**Mus musculus Eno1 (Alpha-enolase) [P17182] (entries 1 to 235 of 706)**

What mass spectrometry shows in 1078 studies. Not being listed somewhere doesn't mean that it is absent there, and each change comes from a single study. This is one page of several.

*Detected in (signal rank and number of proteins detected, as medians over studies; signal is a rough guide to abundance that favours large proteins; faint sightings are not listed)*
MH22a cells	#2 of 6300 (1 study)
cone photoreceptors	#1 of 1100 (1 study)
rod photoreceptors	#1 of 1100 (1 study)
N9 microglia	#3 of 6300 (1 study)
B16 cells	#3 of 5600 (1 study)
CT26 cells	#2 of 2100 (1 study)
γδT17 cells	#5 of 6100 (1 study)
activated splenocytes	#5 of 5000 (1 study)
lymph node T cells	#6 of 7000 (1 study)
bone marrow inflammatory monocytes	#6 of 6700 (1 study)
cytotoxic T cells	#6 of 6600 (5 studies, 4 to 8)
RAW264.7 cells (Mus musculus with Streptococcus suis)	#4 of 2800 (1 study)
CGR8 cells	#6 of 6000 (1 study)
LM3 cells	#6 of 5800 (1 study)
retina	#4 of 3000 (16 studies, middle half 2 to 6)
E0771 cells	#7 of 6000 (1 study)
head	#7 of 5800 (1 study)
EpH4 cells	#4 of 1800 (1 study)
Th2 cells	#8 of 7200 (2 studies, 5 to 11)
neural retina	#8 of 6200 (2 studies, 1 to 14)
ML-1 cells	#8 of 7000 (1 study)
C2C12 myoblasts	#4 of 1700 (1 study)
Hoxb8-FL cells	#5 of 2600 (1 study)
retinal progenitor cells	#7 of 4700 (1 study)
PMJ2-R cells	#2 of 370 (1 study)
activated T cells	#5 of 2300 (1 study)
cortical projection neurons	#4 of 1400 (1 study)
cultured microglia	#9 of 7000 (1 study)
neocortex	#8 of 5100 (1 study)
TtT/GF cells	#5 of 2000 (1 study)
RAW264.7 cells	#8 of 4900 (5 studies, 4 to 26)
BV-2 cells	#9 of 6000 (5 studies, 1 to 22)
pluripotent stem cells	#10 of 7000 (1 study)
hematopoietic progenitor cells	#11 of 6600 (1 study)
nucleus pulposus	#9 of 4300 (1 study)
MPC3 cells	#7 of 2500 (1 study)
monocytic MDSCs	#6 of 1900 (1 study)
tenocytes	#11 of 6200 (1 study)
iKras PDAC cells	#10 of 5100 (1 study)
gastruloids	#10 of 5000 (1 study)
IMG microglial cells	#12 of 7700 (2 studies, 10 to 15)
olfactory bulb	#9 of 3600 (3 studies, 8 to 17)
spinal cord macrophages	#14 of 8400 (1 study)
blood progenitor cells	#14 of 8300 (1 study)
muscle satellite cells	#8 of 2700 (1 study)
NIH-3T3 cells	#10 of 4100 (10 studies, middle half 8 to 19)
peritoneal macrophages	#13 of 6800 (1 study)
granulosa cells	#9 of 3200 (1 study)
Hepa 1-6 cells	#14 of 7800 (1 study)
neural stem cells	#10 of 3600 (4 studies, 5 to 33)
BMA3.1A7 cells	#12 of 5500 (1 study)
reprogrammed hepatocytes	#10 of 3800 (1 study)
cortico-hippocampal neurons	#10 of 3800 (1 study)
Renca cells	#5 of 920 (1 study)
lung fibroblasts	#14 of 7100 (1 study)
CD4+ T cells	#13 of 6100 (9 studies, middle half 9 to 39)
osteoclasts	#10 of 3400 (1 study)
Ba/F3 cells	#12 of 4900 (3 studies, 6 to 23)
mammary tumor cells	#9 of 2800 (2 studies, 5 to 13)
CD8+ T cells	#14 of 6500 (15 studies, middle half 8 to 17)
peritoneal exudate cells	#12 of 4700 (1 study)
Hoxb8-derived macrophages	#12 of 5100 (2 studies, 6 to 19)
bone marrow-derived dendritic cells (Mus musculus with Murine coronavirus)	#9 of 2600 (1 study)
induced regulatory T cells	#11 of 3800 (1 study)
embryonic heart ventricle	#4 of 500 (1 study)
corpus callosum	#13 of 5100 (2 studies, 11 to 15)
NCU10K cells	#11 of 3600 (1 study)
embryonic stem cells	#13 of 5000 (25 studies, middle half 7 to 21)
T-cell blasts	#12 of 4100 (1 study)
CLU177 cells	#12 of 4100 (1 study)
forebrain	#13 of 4700 (2 studies, 9 to 17)
prefrontal cortex	#14 of 5100 (3 studies, 12 to 32)
cortical astrocytes	#16 of 6500 (1 study)
AML12 cells	#12 of 3700 (1 study)
KPK cells	#12 of 3700 (1 study)
Th17 cells	#14 of 4600 (2 studies, 3 to 25)
macrophages	#16 of 5500 (2 studies, 8 to 23)
pancreatic cancer organoids	#15 of 5100 (1 study)
pericytes	#15 of 5000 (1 study)
pulmonary artery smooth muscle cells	#10 of 2200 (1 study)
spermatogonia	#16 of 5900 (2 studies, 13 to 20)
cancer-associated fibroblasts	#16 of 5500 (1 study)
LLC cells	#16 of 5500 (1 study)
Pfa1 cells	#14 of 4100 (1 study)
natural killer cells	#15 of 4600 (2 studies, 14 to 16)
bone marrow-derived dendritic cells	#12 of 2900 (2 studies, 11 to 13)
submandibular gland	#15 of 3900 (1 study)
fetal liver HSPCs	#15 of 3800 (1 study)
adipose tissue	#20 of 6500 (1 study)
tail tendon	#12 of 2300 (1 study)
brown adipose tissue	#16 of 3800 (10 studies, middle half 6 to 23)
midbrain	#18 of 5100 (1 study)
preosteoclasts	#19 of 5600 (1 study)
B16-F10 cells	#22 of 7400 (1 study)
colonic mucus	#10 of 1500 (1 study)
leukemia stem cells	#21 of 6100 (2 studies, 20 to 22)
lens	#15 of 3100 (2 studies, 13 to 17)
immortalized bone marrow-derived macrophages	#18 of 4400 (5 studies, 2 to 29)
cardiac endothelial cells	#13 of 2100 (1 study)
bone marrow monocytes	#18 of 4100 (1 study)
bone marrow-derived macrophages	#17 of 3600 (13 studies, middle half 15 to 25)
epididymal white adipose tissue	#19 of 4400 (3 studies, 14 to 47)
renal proximal tubule cells	#13 of 2000 (1 study)
neural progenitor cells	#14 of 2400 (3 studies, 7 to 97)
small cell lung cancer cells	#22 of 5700 (1 study)
brainstem	#20 of 5000 (2 studies, 10 to 31)
AML cells	#22 of 5600 (1 study)
visceral adipose tissue	#24 of 6300 (2 studies, 12 to 35)
intestinal organoids	#20 of 4600 (3 studies, 13 to 24)
calvarial osteoblasts	#21 of 4800 (1 study)
embryonic fibroblasts	#21 of 4800 (26 studies, middle half 19 to 45)
lung tumor-derived cells	#13 of 1800 (1 study)
motor cortex	#14 of 2100 (1 study)
spleen T cells	#18 of 3300 (1 study)
astrocytes	#26 of 6800 (2 studies, 7 to 45)
nucleus accumbens	#13 of 1700 (4 studies, 6 to 25)
splenic CD4+ T cells	#13 of 1700 (1 study)
ventral tegmental area	#18 of 3200 (1 study)
activated B cells	#28 of 7800 (2 studies, 16 to 40)
kidney (Mus musculus with Mouse kidney parvovirus)	#15 of 2100 (1 study)
kidney cortex	#14 of 1800 (1 study)
striatum	#23 of 4700 (11 studies, middle half 18 to 31)
subcutaneous adipose tissue	#26 of 6200 (2 studies, 20 to 33)
skin fibroblasts	#25 of 5400 (1 study)
spinal cord neural stem cells	#25 of 5400 (1 study)
Y1 cells	#20 of 3400 (1 study)
hippocampus	#23 of 4100 (49 studies, middle half 16 to 34)
pre-B cells	#20 of 3000 (2 studies, 12 to 28)
cortical GFP-negative cells	#23 of 3900 (2 studies, 19 to 27)
fibroblasts	#26 of 4800 (1 study)
cortex	#19 of 2500 (5 studies, 8 to 30)
T cells	#27 of 5100 (4 studies, 8 to 43)
spinal cord stem cell cultures	#27 of 4900 (1 study)
3T3-L1 adipocytes	#21 of 3000 (1 study)
blood myeloid cells	#30 of 6000 (1 study)
cortical thymic epithelial cells	#21 of 2900 (1 study)
RIL-175 cells	#17 of 1900 (1 study)
thalamus	#28 of 5200 (2 studies, 26 to 30)
Neuro-2a cells	#28 of 5200 (4 studies, 14 to 54)
embryonic cerebral cortex	#31 of 6200 (2 studies, 23 to 39)
MEF cells	#29 of 5100 (1 study)
cerebral cortex	#28 of 4400 (16 studies, middle half 20 to 42)
suprachiasmatic nucleus	#16 of 1500 (1 study)
kidney abscess (Mus musculus with Staphylococcus aureus)	#19 of 2100 (1 study)
kidney	#29 of 4800 (28 studies, middle half 24 to 51)
cochlea	#15 of 1300 (1 study)
GT1-7 cells	#26 of 3700 (1 study)
abscess interface (Mus musculus with Staphylococcus aureus)	#20 of 2200 (1 study)
brain	#29 of 4400 (47 studies, middle half 18 to 44)
forepaw	#26 of 3500 (1 study)
mixed forebrain culture	#26 of 3300 (1 study)
hypothalamus	#27 of 3600 (8 studies, middle half 21 to 34)
naive CD8+ T cells	#32 of 4700 (2 studies, 27 to 36)
preMegE bone marrow progenitors	#30 of 4200 (1 study)
sublingual gland	#29 of 3900 (1 study)
lung tumor	#33 of 5000 (2 studies, 28 to 38)
lymph node fibroblastic reticular cells	#25 of 2800 (1 study)
pancreatic cancer cells	#41 of 7100 (1 study)
Purkinje cells	#25 of 2600 (1 study)
medial prefrontal cortex	#24 of 2400 (1 study)
spinal cord	#28 of 3300 (6 studies, 20 to 45)
Hoxb8 progenitor cells	#34 of 4800 (1 study)
spleen	#40 of 6600 (11 studies, middle half 28 to 63)
primary myoblasts	#36 of 5000 (2 studies, 18 to 53)
embryo head	#43 of 7400 (1 study)
neuroblastoma tumor	#46 of 8200 (2 studies, 21 to 72)
lung neutrophils	#32 of 4000 (2 studies, 16 to 49)
bone marrow-derived macrophages (Mus musculus with Mycobacterium avium)	#24 of 2100 (1 study)
thymus	#46 of 7800 (3 studies, 18 to 120)
liver sinusoidal endothelial cells	#42 of 6500 (1 study)
gonadal adipose tissue	#42 of 6400 (1 study)
intestinal juice	#10 of 360 (1 study)
blood basophils	#32 of 3700 (1 study)
hepatoma cells	#49 of 8600 (1 study)
spleen B cells	#41 of 5900 (2 studies, 36 to 46)
peripheral nerve	#29 of 2900 (1 study)
naive CD4+ T cells	#32 of 3500 (4 studies, 7 to 350)
diaphragm	#42 of 6100 (1 study)
LSK hematopoietic stem and progenitor cells	#21 of 1500 (1 study)
bone marrow pro/pre-B cells	#35 of 4200 (1 study)
splenic marginal zone B cells	#38 of 4900 (1 study)
marginal zone B cells	#38 of 4900 (1 study)
hippocampal slice culture	#23 of 1800 (1 study)
lens fiber cells	#27 of 2300 (1 study)
cortical cultures (Mus musculus with Human alphaherpesvirus 1)	#36 of 4100 (1 study)
kidney medullary cells	#37 of 4200 (1 study)
large intestine	#49 of 7300 (1 study)
Hoxb8-derived neutrophils	#36 of 3900 (1 study)
brain endothelial cells	#32 of 3100 (7 studies, 15 to 89)
immortalized macrophages	#34 of 3400 (2 studies, 13 to 55)
bone marrow neutrophils	#36 of 3700 (4 studies, 14 to 40)
MutuDC cells	#47 of 6400 (1 study)
dentate gyrus	#41 of 4700 (1 study)
sperm	#39 of 4200 (3 studies, 18 to 140)
cecum	#40 of 4200 (1 study)
cerebellum	#36 of 3400 (13 studies, middle half 17 to 47)
primary neurons	#44 of 5000 (2 studies, 29 to 60)
ear dermis	#28 of 2000 (1 study)
back skin	#38 of 3600 (1 study)
colon	#36 of 3300 (12 studies, middle half 30 to 40)
cardiac outflow tract	#51 of 6200 (1 study)
preCFU-E bone marrow progenitors	#43 of 4400 (1 study)
stomach	#57 of 7700 (3 studies, 31 to 63)
cortical neurons (Mus musculus with West Nile virus)	#46 of 4800 (1 study)
alveolar macrophages	#42 of 4000 (1 study)
colon epithelial cells	#46 of 4700 (5 studies, 5 to 190)
ovary	#56 of 6900 (2 studies, 49 to 63)
subcutaneous white adipose tissue	#52 of 5900 (2 studies, 47 to 57)
hippocampal neurons	#58 of 7300 (2 studies, 42 to 75)
MIN6 cells	#52 of 5600 (2 studies, 22 to 82)
colon (Mus musculus with Citrobacter rodentium)	#48 of 4700 (1 study)
embryo	#52 of 5400 (2 studies, 4 to 100)
sciatic nerve	#46 of 3900 (4 studies, 33 to 82)
liver	#49 of 4300 (94 studies, middle half 35 to 69)
rectus femoris muscle	#39 of 2700 (1 study)
pancreatic islets	#56 of 5500 (7 studies, 41 to 160)
NSC-34 cells	#60 of 6300 (1 study)
ventral mesencephalon	#29 of 1500 (1 study)
forearm bone	#61 of 6400 (1 study)
dendritic cells	#18 of 560 (1 study)
peritoneal mast cells	#53 of 4700 (1 study)
bone marrow stromal cells	#22 of 800 (1 study)
microglia	#58 of 5600 (10 studies, middle half 37 to 66)
caudate putamen	#30 of 1500 (1 study)
hepatocellular carcinoma tumor	#26 of 1100 (1 study)
cortical neurons	#55 of 4900 (9 studies, middle half 41 to 96)
circle of Willis	#50 of 4000 (1 study)
liver endothelial cells	#52 of 4100 (1 study)
testis	#59 of 5200 (9 studies, middle half 38 to 77)
somatosensory cortex	#13 of 250 (1 study)
cultured hippocampal neurons	#55 of 4400 (1 study)
hippocampal CA pyramidal cell layer	#51 of 3800 (1 study)
C2C12 myotubes	#52 of 3700 (4 studies, 2 to 110)
splenic red pulp macrophages	#69 of 6400 (1 study)
distal colon	#67 of 6000 (1 study)